== Inositol diphosphatase SIW14 (SIW14), Saccharomyces cerevisiae ==

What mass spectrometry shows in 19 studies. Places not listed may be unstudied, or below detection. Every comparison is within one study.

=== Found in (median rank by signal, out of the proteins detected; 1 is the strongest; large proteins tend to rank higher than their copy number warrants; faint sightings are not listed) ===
cultured cells — #2400 of 4100 (17 studies, middle half 2200 to 2700)

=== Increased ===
desiccated and rehydrated soluble fraction vs total lysate, in clarified lysate of Saccharomyces cerevisiae BY4742 cells from log-phase culture: 1.6× (n=3)

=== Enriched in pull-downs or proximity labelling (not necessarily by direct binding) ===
His-Hsc82 pull-down vs untagged strain pull-down, in cobalt-affinity pull-downs from UV-irradiated Saccharomyces cerevisiae W303 cells: quantified only in His-Hsc82 WT (n=3)

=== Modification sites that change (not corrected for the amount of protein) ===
S94 phosphorylation (P53965): starvation vs exponential growth, in Saccharomyces cerevisiae BY4741 cells: 2.2× higher (n=2)